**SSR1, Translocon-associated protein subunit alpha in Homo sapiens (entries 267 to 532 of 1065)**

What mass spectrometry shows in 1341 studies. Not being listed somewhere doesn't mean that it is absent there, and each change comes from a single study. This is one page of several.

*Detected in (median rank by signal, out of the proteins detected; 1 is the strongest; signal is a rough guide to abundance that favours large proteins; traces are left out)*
  SK-OV-3 cells: #820 of 3900 (4 studies, 410 to 1200)
  NUGC-4 cells: #630 of 2300 (1 study)
  epidermis of skin equivalent: #790 of 3700 (1 study)
  appendix: #590 of 2000 (1 study)
  A375R cells: #990 of 5600 (1 study)
  gastric cancer cell lines: #1100 of 7500 (1 study)
  colorectal cancer organoids: #1000 of 6200 (3 studies, 370 to 2200)
  hepatocytes: #790 of 3500 (7 studies, 560 to 1000)
  H4 neuroglioma cells: #780 of 3500 (1 study)
  OVCAR-8 cells: #1000 of 6000 (3 studies, 700 to 2200)
  pelvis bone marrow: #1000 of 5500 (1 study)
  SK-HEP-1 cells: #810 of 3600 (1 study)
  brain microvascular endothelial cells: #950 of 4900 (5 studies, 590 to 1000)
  NCI-H660 cells: #1300 of 9500 (1 study)
  sperm: #960 of 5000 (5 studies, 380 to 2600)
  iPSC-derived cardiomyocyte differentiation culture: #900 of 4400 (1 study)
  chorionic villi: #460 of 1100 (2 studies, 430 to 490)
  Kasumi-1 cells: #990 of 5200 (2 studies, 910 to 1100)
  SCC61 cells: #790 of 3300 (1 study)
  pancreatic tumor epithelium: #780 of 3200 (1 study)
  CD34+ bone marrow cells: #890 of 4100 (1 study)
  MFM223 and MDA-MB-231 cells: #1200 of 6900 (1 study)
  CD8+ T cells: #670 of 2400 (4 studies, 360 to 1100)
  epidermal keratinocytes: #810 of 3400 (2 studies, 610 to 1000)
  LM2 cells: #1200 of 7400 (1 study)
  brown adipocytes: #770 of 3100 (1 study)
  OE19 cells: #800 of 3200 (1 study)
  bone marrow plasma cells: #990 of 4900 (2 studies, 860 to 1100)
  bladder cancer cell lines: #990 of 4900 (1 study)
  dermal lymphatic endothelial cells: #970 of 4600 (1 study)
  intermediate monocytes: #910 of 4100 (1 study)
  HEK293A cells: #940 of 4400 (1 study)
  HEK293T cells: #1000 of 5300 (42 studies, middle half 810 to 1900)
  MEL202 R625G-DEG cells: #1300 of 7900 (1 study)
  iPSC-derived cardiomyocytes: #970 of 4600 (8 studies, middle half 510 to 1400)
  lung tumor: #990 of 4700 (5 studies, 660 to 1600)
  T-REx-293 cells: #1200 of 7100 (2 studies, 1000 to 1400)
  PLB-985 cells: #1100 of 5900 (1 study)
  Panc-1 cells: #1100 of 5900 (6 studies, 300 to 1300)
  gastric tumor stroma: #570 of 1500 (1 study)
  patient-derived glioblastoma cells: #920 of 4100 (1 study)
  Caki-1 cells: #680 of 2200 (1 study)
  pancreatic tumor: #1300 of 7600 (3 studies, 1100 to 1800)
  dermal microvascular endothelial cells: #1200 of 6700 (2 studies, 580 to 1800)
  bone marrow mesenchymal stem cells: #920 of 4000 (3 studies, 360 to 2300)
  SKM-1 cells: #1100 of 6000 (1 study)
  urinary bladder: #980 of 4600 (1 study)
  MDA-MB-231 cells: #950 of 4300 (34 studies, middle half 570 to 1400)
  inner limiting membrane: #380 of 670 (1 study)
  peripheral blood mononuclear cells: #1100 of 5900 (5 studies, 380 to 2000)
  carotid atherosclerotic plaque: #810 of 3000 (2 studies, 520 to 1100)
  iPSC-derived microglia: #1000 of 4800 (4 studies, 610 to 1300)
  epiretinal membrane: #500 of 1200 (1 study)
  T24 cells: #1100 of 5700 (3 studies, 1100 to 2100)
  UT-7 cells: #1100 of 5900 (1 study)
  neural stem cells: #1400 of 8400 (2 studies, 460 to 2200)
  MIA PaCa-2 cells: #1100 of 5200 (11 studies, middle half 800 to 1800)
  T47D cells: #960 of 4300 (8 studies, middle half 580 to 3100)
  MelJuSo cells: #1000 of 5000 (2 studies, 880 to 1200)
  OVCAR-3 cells: #1400 of 8700 (2 studies, 950 to 1800)
  medulloblastoma: #1300 of 7700 (2 studies, 1100 to 1500)
  Ewing sarcoma xenograft tumors (Homo sapiens with Mus musculus): #1100 of 5600 (1 study)
  bone marrow mesenchymal progenitor cells: #870 of 3500 (1 study)
  A549 cells (Homo sapiens with Influenza A virus): #1200 of 7100 (4 studies, 820 to 2100)
  skin: #870 of 3400 (9 studies, middle half 600 to 1100)
  iPSC-derived dopaminergic neurons: #1400 of 8800 (1 study)
  PL-21 cells: #1100 of 5700 (1 study)
  ABC-1 cells: #860 of 3300 (1 study)
  olfactory mucosa: #870 of 3300 (1 study)
  SK-MEL-28 cells: #1300 of 7000 (2 studies, 930 to 1600)
  Calu-3 cells (Homo sapiens with Severe acute respiratory syndrome coronavirus 2): #1300 of 7400 (4 studies, 460 to 2700)
  neuroepithelial stem cells: #860 of 3200 (1 study)
  monocytes: #820 of 2900 (4 studies, 220 to 1500)
  A375 cells: #1100 of 5600 (14 studies, middle half 820 to 2200)
  adrenal gland: #1200 of 6300 (3 studies, 650 to 3600)
  arterial media: #400 of 670 (1 study)
  U251 cells: #1100 of 5400 (3 studies, 440 to 1400)
  SK-BR-3 cells: #1100 of 5600 (3 studies, 730 to 3300)
  LNCaP AI cells: #1300 of 6700 (1 study)
  KG-1 cells: #1200 of 6000 (1 study)
  trigeminal ganglion: #740 of 2300 (1 study)
  3D bone model: #890 of 3300 (1 study)
  THP-1 macrophages: #1100 of 4800 (9 studies, middle half 870 to 1700)
  breast: #970 of 3900 (4 studies, 500 to 2100)
  A2780 cells: #1200 of 6100 (4 studies, 420 to 2800)
  induced pluripotent stem cells: #1300 of 7200 (19 studies, middle half 850 to 1500)
  intestine: #720 of 2200 (1 study)
  RD cells: #1400 of 7700 (2 studies, 990 to 1700)
  ileum: #930 of 3500 (1 study)
  ChiPS4 cells: #970 of 3900 (1 study)
  breast cell lines: #760 of 2300 (1 study)
  oral squamous cell carcinoma tissue: #640 of 1700 (1 study)
  A549 cells: #1200 of 6200 (27 studies, middle half 810 to 2200)
  MCF-7 cells: #1100 of 4700 (27 studies, middle half 840 to 2000)
  NCI-H1975 cells: #1200 of 5500 (2 studies, 1000 to 1300)
  HepAD38 cells: #1000 of 4400 (1 study)
  ReN-derived astrocytes: #760 of 2300 (1 study)
  adipose tissue mast cells: #860 of 3000 (1 study)
  EOL-1 cells: #1200 of 5900 (1 study)
  liver microtissues: #580 of 1300 (1 study)
  melanoma: #1400 of 7300 (3 studies, 790 to 3300)
  H1975 cells: #880 of 3000 (1 study)
  sonicate fluid: #840 of 2700 (1 study)
  fibroblastic foci: #710 of 2000 (2 studies, 430 to 1000)
  sweat: #480 of 920 (2 studies, 470 to 500)
  skin-derived mast cells: #1000 of 4100 (1 study)
  colon: #1100 of 4300 (9 studies, middle half 750 to 1300)
  BLM cells: #1400 of 7700 (1 study)
  SUM159PT cells: #1200 of 5500 (5 studies, 470 to 2200)
  vertebral bone marrow: #440 of 760 (1 study)
  lentoid bodies: #1500 of 8700 (1 study)
  ACH-3P cells: #820 of 2600 (1 study)
  A549-ACE2 cells (Homo sapiens with Severe acute respiratory syndrome coronavirus 2): #1200 of 5700 (3 studies, 1200 to 3200)
  mature monocyte-derived dendritic cells (Homo sapiens with human herpesvirus 2): #1000 of 3800 (1 study)
  THP-1 cells: #1100 of 4600 (16 studies, middle half 760 to 1400)
  U2OS cells: #1100 of 5000 (19 studies, middle half 660 to 1800)
  differentiated neural progenitor cells: #1200 of 5900 (1 study)
  medulla-derived Silk-Ovarioids: #390 of 580 (1 study)
  ovarian tumor: #1400 of 7300 (3 studies, 480 to 1800)
  DLD-1 cells: #1100 of 4200 (8 studies, middle half 950 to 1500)
  A1847 cells: #1100 of 4400 (1 study)
  cortex-derived Silk-Ovarioids: #400 of 580 (1 study)
  thyroid gland: #1100 of 4100 (2 studies, 920 to 1200)
  NB4 cells: #1200 of 4900 (2 studies, 1100 to 1200)
  MDA-MB-436 cells: #680 of 1600 (1 study)
  cerebral organoids: #1200 of 5400 (9 studies, middle half 630 to 1800)
  K029A cells: #1400 of 6600 (1 study)
  ML-2 cells: #1300 of 5800 (1 study)
  mitral valve: #920 of 3000 (1 study)
  chronic lymphocytic leukemia cells: #1000 of 3800 (3 studies, 480 to 1500)
  stem cell-derived cerebral organoids: #1300 of 5600 (1 study)
  H4 cells: #1200 of 5100 (1 study)
  SD-1 cells: #1300 of 5700 (1 study)
  differentiated neurons: #980 of 3200 (1 study)
  Ewing sarcoma cells: #1500 of 7300 (1 study)
  monocytes (Homo sapiens with Zika virus): #920 of 2800 (1 study)
  A549-ACE2 cells: #1300 of 5700 (3 studies, 1300 to 3300)
  MM.1S cells: #1300 of 5600 (8 studies, middle half 690 to 2500)
  gingival crevicular fluid (Homo sapiens with microbial community): #860 of 2500 (1 study)
  gastric tumor tissue: #670 of 1500 (1 study)
  A549-ACE2 cells (Homo sapiens with Severe acute respiratory syndrome-related coronavirus): #1300 of 5700 (1 study)
  LM3 cells: #1300 of 5300 (1 study)
  WI-38 cells: #870 of 2500 (1 study)
  colorectal tumor: #1100 of 4000 (5 studies, 290 to 1500)
  pancreatic cancer cells: #1400 of 6300 (3 studies, 790 to 1600)
  NCI-H838 cells: #980 of 3100 (1 study)
  Huh7 cells (Homo sapiens with Severe acute respiratory syndrome coronavirus 2): #1300 of 5900 (2 studies, 1300 to 1400)
  induced neurons: #1300 of 5900 (5 studies, 800 to 3000)
  mesangial cells: #1400 of 6800 (1 study)
  podocytes: #860 of 2400 (1 study)
  SK-N-BE(2)-C cells: #1200 of 4700 (1 study)
  myotubes: #880 of 2500 (3 studies, 320 to 1300)
  tumor pericytes: #1300 of 5600 (1 study)
  SNU-C5 cells (Homo sapiens with Escherichia coli): #1700 of 9100 (1 study)
  BJ-5ta cells: #1400 of 6400 (1 study)
  pancreatic duct-like organoids: #1300 of 5200 (2 studies, 480 to 2100)
  bone marrow leukemic blasts: #830 of 2200 (1 study)
  keratinocytes: #1100 of 4100 (6 studies, 370 to 2600)
  infected red blood cells (Plasmodium falciparum with Homo sapiens): #770 of 1900 (1 study)
  T-ALL cells: #1500 of 7500 (1 study)
  ileal surface epithelium: #580 of 1100 (1 study)
  kidney: #1100 of 3600 (6 studies, 700 to 1700)
  frontal lobe: #970 of 3000 (1 study)
  PeTa cells: #1100 of 3700 (1 study)
  NT2 cells: #1400 of 6100 (2 studies, 1300 to 1500)
  epidermis: #850 of 2300 (3 studies, 840 to 1000)
  PNT1A cells: #1300 of 5300 (1 study)
  AsPC-1 cells: #1100 of 4000 (3 studies, 1100 to 2200)
  NCI-H292 cells: #810 of 2000 (1 study)
  A549 cells (Homo sapiens with Influenza B virus): #1300 of 5300 (1 study)
  SNU-C5 cells: #1600 of 8000 (1 study)
  WaGa cells (Homo sapiens with Merkel cell polyomavirus): #1200 of 4200 (1 study)
  Ramos cells: #1200 of 4500 (5 studies, 250 to 2600)
  LN-229 cells: #980 of 2900 (1 study)
  Tig120 fibroblasts: #1100 of 3500 (1 study)
  Huh7 cells (Homo sapiens with SARS coronavirus): #1500 of 6500 (1 study)
  pancreatic stroma: #820 of 2000 (1 study)
  mesenchymal stem cells: #1300 of 4800 (4 studies, 210 to 4700)
  KG-1a cells: #1400 of 6000 (1 study)
  A673 cells: #1400 of 5900 (2 studies, 720 to 2100)
  brain organoids (Homo sapiens with Oropouche virus): #1300 of 5200 (1 study)
  SK-N-BE(2) cells: #1500 of 6600 (2 studies, 1000 to 2000)
  MKL-1 cells (Homo sapiens with Merkel cell polyomavirus): #1200 of 3900 (1 study)
  LNCaP cells: #1300 of 5000 (8 studies, middle half 750 to 1500)
  Jurkat cells: #1500 of 6500 (14 studies, middle half 990 to 1900)
  Caco-2 cells: #1200 of 4500 (5 studies, 580 to 2500)
  blood neutrophils: #1100 of 3800 (9 studies, middle half 1000 to 1400)
  SET-2 cells: #1400 of 5900 (1 study)
  CFPAC-1 cells: #870 of 2200 (2 studies, 800 to 930)
  prostate tumor xenograft: #720 of 1500 (1 study)
  lung alveoli: #770 of 1700 (1 study)
  embryonic stem cells: #1600 of 7100 (6 studies, 970 to 5200)
  OECM-1 cells: #1500 of 6700 (1 study)
  distal colon: #750 of 1600 (1 study)
  HaCaT cells: #1500 of 6200 (4 studies, 800 to 2700)
  CHLA-266 cells: #990 of 2700 (1 study)
  activated CD4+ T cells: #1100 of 3400 (1 study)
  HCT116 cells: #1400 of 5300 (33 studies, middle half 1100 to 2000)
  synovial membrane: #1600 of 7000 (1 study)
  U937 cells: #1400 of 5400 (6 studies, 610 to 3100)
  HAP1 cells: #1600 of 7100 (11 studies, middle half 670 to 2600)
  SeAx cells: #1100 of 3500 (1 study)
  inner annulus fibrosus: #600 of 970 (1 study)
  BT12 cells: #930 of 2400 (1 study)
  SKOV3-IP1 cells: #1500 of 6300 (1 study)
  COR-L24 cells: #1800 of 8500 (1 study)
  glioma stem cells: #1600 of 7000 (3 studies, 1600 to 2500)
  LS174T cells: #1300 of 4700 (2 studies, 510 to 2200)
  OV81.2 cells: #1700 of 7200 (1 study)
  lung: #1200 of 4000 (8 studies, middle half 900 to 1400)
  ovarian carcinoma: #1300 of 4400 (1 study)
  A549-hACE2 cells (Homo sapiens with Severe acute respiratory syndrome coronavirus 2): #1600 of 6700 (1 study)
  skin mast cells: #1100 of 2900 (1 study)
  RPTEC/TERT1 cells: #1200 of 4000 (1 study)
  stem cell-derived cardiomyocyte aggregates: #1300 of 4000 (1 study)
  iPSC-derived retinal pigment epithelium: #1700 of 7600 (1 study)
  UM-UC-3 cells: #1300 of 4100 (2 studies, 1200 to 1400)
  HEL92.1.7 cells: #1500 of 5800 (1 study)
  UMRC-2 cells: #990 of 2400 (1 study)
  A549-hACE2 cells: #1700 of 6700 (1 study)
  iPSC-derived astrocytes (Homo sapiens with JC polyomavirus): #1800 of 7600 (1 study)
  teratoma: #1200 of 3400 (1 study)
  NB1 cells: #1900 of 8300 (2 studies, 1000 to 2700)
  OKF6/TERT1 cells: #1300 of 4100 (1 study)
  esophageal epithelium: #1000 of 2500 (1 study)
  naive B cells: #1200 of 3300 (2 studies, 310 to 2000)
  thrombus: #990 of 2300 (1 study)
  SH-SY5Y cells: #1800 of 7500 (10 studies, middle half 930 to 2800)
  lymph node: #920 of 2000 (1 study)
  SIG-M5 cells: #1600 of 5800 (1 study)
  HPNE cells: #1500 of 4900 (1 study)
  dermis: #1000 of 2500 (2 studies, 420 to 1700)
  alveolar type 2 epithelial cells: #1100 of 2600 (1 study)
  BxPC-3 cells: #1000 of 2400 (1 study)
  SW480 cells: #1700 of 6700 (8 studies, middle half 1300 to 2700)
  HFFF-TERT fibroblasts (Homo sapiens with human cytomegalovirus): #1600 of 5800 (1 study)
  skeletal muscle myotubes: #1200 of 3400 (2 studies, 790 to 1700)
  astrocytes: #1300 of 4000 (3 studies, 500 to 1800)
  naive pluripotent stem cells: #1400 of 4300 (1 study)
  astrocytes (Homo sapiens with Human immunodeficiency virus 1 with Severe acute respiratory syndrome coronavirus 2): #1600 of 5600 (1 study)
  glioblastoma stem cells: #1100 of 2900 (2 studies, 600 to 1700)
  adipocytes: #1300 of 3700 (2 studies, 810 to 1800)
  aortic valve: #1300 of 3800 (1 study)
  HBEC3-KT cells: #1400 of 4600 (1 study)
  ventricular zone: #1100 of 2600 (1 study)
  endometrium: #1300 of 4000 (1 study)
  GP2d cells: #1700 of 6200 (1 study)
  myoblasts (Homo sapiens with Zika virus): #1200 of 3300 (1 study)
  CHP-212 cells: #920 of 1900 (1 study)
  foreskin fibroblasts: #1200 of 3000 (3 studies, 460 to 2700)
  A549 cells (Homo sapiens with Severe acute respiratory syndrome coronavirus 2): #1300 of 4100 (4 studies, 930 to 2400)
  craniopharyngioma: #1300 of 3600 (1 study)
  astrocytes (Homo sapiens with Severe acute respiratory syndrome coronavirus 2): #1600 of 5600 (1 study)
  kidney tubular epithelial cells: #2000 of 9200 (1 study)
  infrarenal aorta: #1000 of 2300 (1 study)
  N/TERT keratinocytes: #1500 of 4700 (1 study)
  MO3.13 cells: #950 of 2000 (3 studies, 850 to 1100)
  KMS-34 cells: #1500 of 4700 (1 study)
  OCI-AML5 cells: #1600 of 5900 (1 study)
  VCaP cells: #1700 of 6300 (2 studies, 900 to 2500)
  interventricular septum: #1600 of 5400 (1 study)
  HFFF-TERT fibroblasts (Homo sapiens with Human betaherpesvirus 5): #1800 of 7000 (2 studies, 1700 to 1900)
  HK-2 cells: #1500 of 4600 (2 studies, 540 to 2400)
  786-O cells: #950 of 1900 (2 studies, 840 to 1100)
  proximal colon: #860 of 1600 (1 study)
  143B cells: #1500 of 4500 (1 study)